== Equus caballus PSMB6 – Proteasome subunit beta [F6W2I4] ==

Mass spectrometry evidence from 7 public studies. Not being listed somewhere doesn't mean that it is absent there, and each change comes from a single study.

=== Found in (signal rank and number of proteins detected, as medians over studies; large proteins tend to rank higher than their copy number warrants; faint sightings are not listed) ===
articular cartilage | no. 570 of 3000 (1 study)
common digital extensor tendon | no. 730 of 3800 (1 study)
deep digital flexor tendon | no. 760 of 3900 (1 study)
superficial digital flexor tendon | no. 880 of 4600 (1 study)
right ventricle | no. 910 of 4600 (1 study)
right atrium | no. 960 of 3900 (2 studies, 880 to 1000)
dental pulp | no. 520 of 880 (1 study)
left atrium | no. 1100 of 3800 (2 studies, 1000 to 1200)
left ventricle | no. 1100 of 3600 (2 studies, 1000 to 1100)
myofibroblasts | no. 1200 of 3200 (1 study)
endometrium | no. 1100 of 2000 (1 study)